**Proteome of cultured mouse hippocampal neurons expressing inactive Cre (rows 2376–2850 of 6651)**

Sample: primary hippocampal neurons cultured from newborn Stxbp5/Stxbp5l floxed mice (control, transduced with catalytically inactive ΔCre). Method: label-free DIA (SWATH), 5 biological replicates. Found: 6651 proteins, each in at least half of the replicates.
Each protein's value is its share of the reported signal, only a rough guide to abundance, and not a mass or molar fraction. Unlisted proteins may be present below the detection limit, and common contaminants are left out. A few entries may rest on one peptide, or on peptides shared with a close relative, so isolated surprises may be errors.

| Rank | Gene | Share (ppm) |
| --- | --- | --- |
| 2376 | Gcc2 | 75 |
| 2377 | Mapk8 | 75 |
| 2378 | H1f10 | 75 |
| 2379 | Rasa3 | 75 |
| 2380 | Gdpd2 | 75 |
| 2381 | Ublcp1 | 75 |
| 2382 | Cntnap1 | 75 |
| 2383 | Ndufa2 | 75 |
| 2384 | Mccc2 | 75 |
| 2385 | Mrps27 | 75 |
| 2386 | Ada | 75 |
| 2387 | Exoc6b/Exoc6 | 75 |
| 2388 | Ap1g2 | 75 |
| 2389 | Wdr44 | 75 |
| 2390 | Dnajc13 | 74 |
| 2391 | Fnbp1 | 74 |
| 2392 | Rps6ka5 | 74 |
| 2393 | Dock9 | 74 |
| 2394 | Prex1 | 74 |
| 2395 | Slc12a2 | 74 |
| 2396 | Prpf3 | 74 |
| 2397 | Ptpre | 74 |
| 2398 | Spcs1 | 74 |
| 2399 | Ahcyl1 | 74 |
| 2400 | Fyttd1 | 74 |
| 2401 | Scamp1 | 74 |
| 2402 | Cept1 | 74 |
| 2403 | Gcn1 | 74 |
| 2404 | Nol6 | 74 |
| 2405 | Gsn | 74 |
| 2406 | Zyx | 74 |
| 2407 | Ctbp2 | 74 |
| 2408 | Stxbp6 | 74 |
| 2409 | Mboat7 | 74 |
| 2410 | Gk | 74 |
| 2411 | Pdlim7 | 74 |
| 2412 | Nqo1 | 74 |
| 2413 | Ube4b | 74 |
| 2414 | Mob1b/Mob1a | 74 |
| 2415 | Akr1b7 | 73 |
| 2416 | Cstf2 | 73 |
| 2417 | Rab3c/Rab3b | 73 |
| 2418 | Gripap1 | 73 |
| 2419 | Acbd6 | 73 |
| 2420 | Atg4b | 73 |
| 2421 | Msmo1 | 73 |
| 2422 | Ppp4c | 73 |
| 2423 | Nck1 | 73 |
| 2424 | Cntf | 73 |
| 2425 | Ptprd | 73 |
| 2426 | Tbce | 73 |
| 2427 | Sorbs3 | 73 |
| 2428 | Arpin | 73 |
| 2429 | Taco1 | 73 |
| 2430 | Cpt2 | 73 |
| 2431 | Xpo5 | 73 |
| 2432 | Nmral1 | 73 |
| 2433 | Arfip2 | 73 |
| 2434 | Rps21 | 73 |
| 2435 | Pde2a | 73 |
| 2436 | Chchd6 | 73 |
| 2437 | Hsdl2 | 73 |
| 2438 | Chst2 | 73 |
| 2439 | Pcdhga11 | 73 |
| 2440 | Ctsf | 73 |
| 2441 | Plcg1 | 73 |
| 2442 | Golm2 | 73 |
| 2443 | Nudt9 | 73 |
| 2444 | Wdr11 | 73 |
| 2445 | Rps27 | 72 |
| 2446 | Scn3b | 72 |
| 2447 | Cdc42ep4 | 72 |
| 2448 | Prkar1a | 72 |
| 2449 | Map4k4/Mink1 | 72 |
| 2450 | Psme4 | 72 |
| 2451 | Smarca4 | 72 |
| 2452 | Itgb5 | 72 |
| 2453 | Hdac6 | 72 |
| 2454 | Phyhip | 72 |
| 2455 | Slc25a25 | 72 |
| 2456 | Dmd | 72 |
| 2457 | Ppp1r21 | 72 |
| 2458 | Ppp6c | 72 |
| 2459 | Nup85 | 72 |
| 2460 | Sel1l | 72 |
| 2461 | Slc24a2 | 72 |
| 2462 | Acy1 | 72 |
| 2463 | Cdc16 | 72 |
| 2464 | Uba6 | 72 |
| 2465 | Tars3 | 72 |
| 2466 | Emc4 | 71 |
| 2467 | C2cd2l | 71 |
| 2468 | Yif1b | 71 |
| 2469 | Pef1 | 71 |
| 2470 | Hip1r | 71 |
| 2471 | Tsfm | 71 |
| 2472 | Hip1 | 71 |
| 2473 | Acss1 | 71 |
| 2474 | Dlgap4 | 71 |
| 2475 | Kif3b | 71 |
| 2476 | Tspan6 | 71 |
| 2477 | Brsk2 | 71 |
| 2478 | Fgf13 | 71 |
| 2479 | Mrps22 | 71 |
| 2480 | Camsap3 | 71 |
| 2481 | Alpl | 71 |
| 2482 | Surf4 | 71 |
| 2483 | Tmem14c | 71 |
| 2484 | Csad | 71 |
| 2485 | Sparcl1 | 71 |
| 2486 | Apool | 71 |
| 2487 | Nudt16l1 | 71 |
| 2488 | Park7 | 71 |
| 2489 | Sar1b | 70 |
| 2490 | Vipas39 | 70 |
| 2491 | Fbxo41 | 70 |
| 2492 | Niban2 | 70 |
| 2493 | Ppm1f | 70 |
| 2494 | Ksr1 | 70 |
| 2495 | Ipo9 | 70 |
| 2496 | Midn | 70 |
| 2497 | Trim32 | 70 |
| 2498 | Nfu1 | 70 |
| 2499 | Mettl7a1 | 70 |
| 2500 | Kank4 | 70 |
| 2501 | Llgl1 | 70 |
| 2502 | Chp1 | 70 |
| 2503 | Ripor1 | 70 |
| 2504 | Ssbp1 | 70 |
| 2505 | Wdr6 | 70 |
| 2506 | Nasp | 70 |
| 2507 | Uba3 | 70 |
| 2508 | Tial1 | 70 |
| 2509 | Eif1/Eif1b | 70 |
| 2510 | Efl1 | 70 |
| 2511 | Tprg1l | 70 |
| 2512 | Galnt2 | 70 |
| 2513 | Pitpnb | 70 |
| 2514 | Desi1 | 70 |
| 2515 | Nid2 | 70 |
| 2516 | Cds2 | 69 |
| 2517 | Entpd2 | 69 |
| 2518 | Eif2a | 69 |
| 2519 | Chchd2 | 69 |
| 2520 | Cnot1 | 69 |
| 2521 | Ctsa | 69 |
| 2522 | Nfs1 | 69 |
| 2523 | Rbm17 | 69 |
| 2524 | Frmd4a | 69 |
| 2525 | Mrps23 | 69 |
| 2526 | Jam3 | 69 |
| 2527 | Galk2 | 69 |
| 2528 | Sik3 | 69 |
| 2529 | Pofut2 | 69 |
| 2530 | Kyat3 | 69 |
| 2531 | Arhgap12 | 69 |
| 2532 | Ebp | 68 |
| 2533 | Exoc1 | 68 |
| 2534 | Alad | 68 |
| 2535 | Mtrex | 68 |
| 2536 | U2surp | 68 |
| 2537 | Stard3nl | 68 |
| 2538 | Me2 | 68 |
| 2539 | Mcm3 | 68 |
| 2540 | Cstf1 | 68 |
| 2541 | Snrnp40 | 68 |
| 2542 | Usp8 | 68 |
| 2543 | Ptrh2 | 68 |
| 2544 | Stxbp5 | 68 |
| 2545 | Hsd17b7 | 68 |
| 2546 | Sart3 | 68 |
| 2547 | Habp4 | 68 |
| 2548 | Pygm | 68 |
| 2549 | Efnb3 | 67 |
| 2550 | Jagn1 | 67 |
| 2551 | Rabggtb | 67 |
| 2552 | Gprin3 | 67 |
| 2553 | Gad2 | 67 |
| 2554 | Arfip1 | 67 |
| 2555 | Nt5c | 67 |
| 2556 | Ctnnbl1 | 67 |
| 2557 | Gss | 67 |
| 2558 | Slc2a6 | 67 |
| 2559 | Spcs3 | 67 |
| 2560 | Yme1l1 | 67 |
| 2561 | Adam12 | 67 |
| 2562 | Hspbp1 | 67 |
| 2563 | Ppt1 | 67 |
| 2564 | Col18a1 | 67 |
| 2565 | Tmem132a | 67 |
| 2566 | Clns1a | 67 |
| 2567 | Mon2 | 67 |
| 2568 | Eloc | 67 |
| 2569 | Adgrl1 | 67 |
| 2570 | Shroom2 | 67 |
| 2571 | Enah | 67 |
| 2572 | Cygb | 67 |
| 2573 | Armcx3 | 67 |
| 2574 | Gla | 67 |
| 2575 | Cdc5l | 66 |
| 2576 | Usp47 | 66 |
| 2577 | Rab3gap1 | 66 |
| 2578 | Camk1 | 66 |
| 2579 | Stam | 66 |
| 2580 | Micu1 | 66 |
| 2581 | Suox | 66 |
| 2582 | Gas7 | 66 |
| 2583 | Xkr4 | 66 |
| 2584 | Apeh | 66 |
| 2585 | Gabra2/Gabra3/Gabra1 | 66 |
| 2586 | Dnajc7 | 66 |
| 2587 | Pi4k2a | 66 |
| 2588 | Ube2r2 | 66 |
| 2589 | Msto1 | 66 |
| 2590 | Pdpr | 66 |
| 2591 | Ppp1r13b/Tp53bp2 | 66 |
| 2592 | Ca2 | 65 |
| 2593 | Vps16 | 65 |
| 2594 | Nisch | 65 |
| 2595 | Ppic | 65 |
| 2596 | Stat1 | 65 |
| 2597 | Bgn | 65 |
| 2598 | Hmgb3 | 65 |
| 2599 | Islr | 65 |
| 2600 | Erbin | 65 |
| 2601 | Nudcd1 | 65 |
| 2602 | Osbpl11/Osbpl10 | 65 |
| 2603 | Cbx5 | 65 |
| 2604 | Pdk1 | 65 |
| 2605 | Crat | 65 |
| 2606 | Chmp1b2 | 65 |
| 2607 | Cnksr2 | 65 |
| 2608 | Chmp7 | 65 |
| 2609 | Isca1 | 65 |
| 2610 | Snrpb2 | 65 |
| 2611 | Tanc2 | 65 |
| 2612 | Isca2 | 65 |
| 2613 | Kiaa0513 | 65 |
| 2614 | Stau1 | 65 |
| 2615 | Gne | 65 |
| 2616 | Thyn1 | 65 |
| 2617 | Actr1b | 65 |
| 2618 | Commd9 | 65 |
| 2619 | Pnpla8 | 65 |
| 2620 | Lbr | 65 |
| 2621 | Rab3b | 65 |
| 2622 | Hsd17b11 | 65 |
| 2623 | Ptar1 | 65 |
| 2624 | Trappc4 | 64 |
| 2625 | Ric8a/Ric8b | 64 |
| 2626 | Yipf4 | 64 |
| 2627 | Atp13a1 | 64 |
| 2628 | Trim46 | 64 |
| 2629 | Pus7 | 64 |
| 2630 | Nt5dc2 | 64 |
| 2631 | Mrps16 | 64 |
| 2632 | Eif2b1 | 64 |
| 2633 | Ube2h | 64 |
| 2634 | Katnal1 | 64 |
| 2635 | Pter | 64 |
| 2636 | Vwa8 | 64 |
| 2637 | Sipa1l3 | 64 |
| 2638 | Vps26c | 64 |
| 2639 | Osbpl9 | 64 |
| 2640 | Tor1aip1 | 64 |
| 2641 | Memo1 | 64 |
| 2642 | Pck2 | 64 |
| 2643 | Pcdh8 | 64 |
| 2644 | Slc39a10 | 64 |
| 2645 | Nudcd2 | 64 |
| 2646 | Lactb2 | 64 |
| 2647 | Gamt | 64 |
| 2648 | Tbca | 64 |
| 2649 | Usp15 | 64 |
| 2650 | Slc25a51 | 64 |
| 2651 | Prpsap1 | 64 |
| 2652 | Chmp4b | 64 |
| 2653 | Ptgfrn | 64 |
| 2654 | Htatsf1 | 64 |
| 2655 | Fcho2 | 64 |
| 2656 | Tppp3 | 64 |
| 2657 | Mrps17 | 64 |
| 2658 | Rap1gap | 64 |
| 2659 | Rimoc1 | 64 |
| 2660 | Scai | 64 |
| 2661 | Ngef | 64 |
| 2662 | Tle3/Tle1/Tle4/… | 63 |
| 2663 | Mien1 | 63 |
| 2664 | Igsf21 | 63 |
| 2665 | Mcee | 63 |
| 2666 | Ccdc88a | 63 |
| 2667 | Tmem70 | 63 |
| 2668 | Hdac4 | 63 |
| 2669 | Lrrc8a | 63 |
| 2670 | Pum2/Pum1 | 63 |
| 2671 | Smc1a | 63 |
| 2672 | Tnks1bp1 | 63 |
| 2673 | Arl15 | 63 |
| 2674 | Fech | 63 |
| 2675 | Zwint | 63 |
| 2676 | GOLGA7B | 63 |
| 2677 | Coq9 | 63 |
| 2678 | Vkorc1l1 | 63 |
| 2679 | Coa7 | 63 |
| 2680 | Fkbp5 | 63 |
| 2681 | Ccs | 63 |
| 2682 | Sun2 | 63 |
| 2683 | Mospd2 | 63 |
| 2684 | Scyl2 | 63 |
| 2685 | Lonp2 | 63 |
| 2686 | Slc22a23 | 62 |
| 2687 | Arglu1 | 62 |
| 2688 | Scn1a/Scn3a/Scn2a/… | 62 |
| 2689 | Sbf2/Sbf1 | 62 |
| 2690 | Hnmt | 62 |
| 2691 | Larp4b | 62 |
| 2692 | Scg2 | 62 |
| 2693 | Amfr | 62 |
| 2694 | Ubxn6 | 62 |
| 2695 | Acap2 | 62 |
| 2696 | Wipi1 | 62 |
| 2697 | Sec24d | 62 |
| 2698 | Mta1/Mta3/Mta2 | 62 |
| 2699 | Sec24a | 62 |
| 2700 | Rasal1 | 62 |
| 2701 | Atcay | 62 |
| 2702 | Clvs1 | 62 |
| 2703 | Enpp5 | 62 |
| 2704 | Slc6a8 | 62 |
| 2705 | Tmem132b | 62 |
| 2706 | Tenm4 | 62 |
| 2707 | Dtymk | 62 |
| 2708 | Fxyd6 | 62 |
| 2709 | Ilkap | 62 |
| 2710 | Ngly1 | 62 |
| 2711 | Diaph1 | 62 |
| 2712 | Mapk8ip3 | 62 |
| 2713 | Ift22 | 62 |
| 2714 | Fkbp8 | 62 |
| 2715 | Gpaa1 | 62 |
| 2716 | Cfap36 | 61 |
| 2717 | Psme3 | 61 |
| 2718 | Tbc1d23 | 61 |
| 2719 | Ubxn4 | 61 |
| 2720 | Tmed7 | 61 |
| 2721 | Armc6 | 61 |
| 2722 | Rab38/Rab29/Rab32 | 61 |
| 2723 | Strbp/Ilf3 | 61 |
| 2724 | Nucb2 | 61 |
| 2725 | Luc7l3 | 61 |
| 2726 | Slc49a4 | 61 |
| 2727 | Metap2 | 61 |
| 2728 | Gabrg2 | 61 |
| 2729 | Lamtor5 | 61 |
| 2730 | Ap3s2 | 61 |
| 2731 | Aplp2 | 61 |
| 2732 | Phkg1 | 61 |
| 2733 | Cdh13 | 61 |
| 2734 | Hbs1l | 61 |
| 2735 | Rpl36 | 61 |
| 2736 | Ttc19 | 60 |
| 2737 | Setd3 | 60 |
| 2738 | Ephb3/Epha4/Epha6/… | 60 |
| 2739 | Anapc4 | 60 |
| 2740 | Wrnip1 | 60 |
| 2741 | Vcam1 | 60 |
| 2742 | Tango2 | 60 |
| 2743 | Sptb/Sptbn1 | 60 |
| 2744 | Bcas3 | 60 |
| 2745 | Mia3 | 60 |
| 2746 | Kcnk10 | 60 |
| 2747 | Stim1 | 60 |
| 2748 | Ppp2r2d | 60 |
| 2749 | Lmnb2 | 60 |
| 2750 | Commd10 | 60 |
| 2751 | Shoc2 | 60 |
| 2752 | Pitpnm2 | 60 |
| 2753 | Mtco1 | 60 |
| 2754 | Pak3 | 60 |
| 2755 | Mrpl12 | 60 |
| 2756 | Wdr54 | 60 |
| 2757 | Vma21 | 60 |
| 2758 | Vps28 | 60 |
| 2759 | Rmdn1 | 60 |
| 2760 | Pex14 | 60 |
| 2761 | Golt1b | 60 |
| 2762 | Fth1 | 60 |
| 2763 | Epn3 | 60 |
| 2764 | Iah1 | 60 |
| 2765 | Tm7sf2 | 60 |
| 2766 | Thnsl1 | 60 |
| 2767 | Sqle | 60 |
| 2768 | Rps6kb1 | 60 |
| 2769 | Srsf9 | 60 |
| 2770 | Mrpl4 | 59 |
| 2771 | Rps6ka1/Rps6ka3/Rps6ka6/… | 59 |
| 2772 | Gpr158 | 59 |
| 2773 | Pnpo | 59 |
| 2774 | Vps53 | 59 |
| 2775 | Ptges2 | 59 |
| 2776 | Clip3 | 59 |
| 2777 | Astn1 | 59 |
| 2778 | Chordc1 | 59 |
| 2779 | Hectd3 | 59 |
| 2780 | Otud6b | 59 |
| 2781 | Ncbp1 | 59 |
| 2782 | Synpo | 59 |
| 2783 | Golga3 | 59 |
| 2784 | Akap12 | 59 |
| 2785 | Washc1 | 59 |
| 2786 | Kpna6/Kpna1 | 59 |
| 2787 | Keap1 | 59 |
| 2788 | Mtnd4 | 59 |
| 2789 | Pdlim1 | 59 |
| 2790 | Gipc3/Gipc1 | 59 |
| 2791 | Pde12 | 59 |
| 2792 | Vps50 | 59 |
| 2793 | Micos13 | 59 |
| 2794 | Smarcc1/Smarcc2 | 59 |
| 2795 | Acacb/Acaca | 59 |
| 2796 | Ptp4a1 | 59 |
| 2797 | Rae1 | 59 |
| 2798 | Tcp11l1 | 59 |
| 2799 | Sh3kbp1 | 59 |
| 2800 | Mrtfb | 59 |
| 2801 | Smu1 | 59 |
| 2802 | 1810009J06Rik | 59 |
| 2803 | Sult4a1 | 59 |
| 2804 | Trappc9 | 59 |
| 2805 | Tmco1 | 59 |
| 2806 | Arfgef2/Arfgef1 | 59 |
| 2807 | Bcl2l1 | 58 |
| 2808 | MGI:1920042 | 58 |
| 2809 | Vps35l | 58 |
| 2810 | Ncoa5 | 58 |
| 2811 | Sgpl1 | 58 |
| 2812 | Mthfd1l | 58 |
| 2813 | Ago2 | 58 |
| 2814 | Dock7 | 58 |
| 2815 | Fkbp15 | 58 |
| 2816 | Pigk | 58 |
| 2817 | Pmm2 | 58 |
| 2818 | Slc30a1 | 58 |
| 2819 | Ghitm | 58 |
| 2820 | Carm1 | 58 |
| 2821 | Ntrk2/Ntrk3 | 58 |
| 2822 | Hspg2 | 58 |
| 2823 | Dcps | 58 |
| 2824 | Hcfc1 | 58 |
| 2825 | Osgep | 58 |
| 2826 | Parp1 | 58 |
| 2827 | Tmem214 | 58 |
| 2828 | Erh | 58 |
| 2829 | Rasa1 | 58 |
| 2830 | Actl6a | 58 |
| 2831 | Slc20a2 | 58 |
| 2832 | Sez6l2 | 58 |
| 2833 | Bcan | 58 |
| 2834 | Ptpn5 | 58 |
| 2835 | Mfn2 | 58 |
| 2836 | Mpzl1 | 58 |
| 2837 | Fam98a/Fam98b | 58 |
| 2838 | Gtpbp1 | 57 |
| 2839 | Saraf | 57 |
| 2840 | Stk25 | 57 |
| 2841 | Igsf11 | 57 |
| 2842 | Rapgef3/Rapgef4 | 57 |
| 2843 | Wdr18 | 57 |
| 2844 | Anks1b | 57 |
| 2845 | Maob | 57 |
| 2846 | Ppt2 | 57 |
| 2847 | Smarca2 | 57 |
| 2848 | Abcf3 | 57 |
| 2849 | Mmab | 57 |
| 2850 | Ppp1r9a | 57 |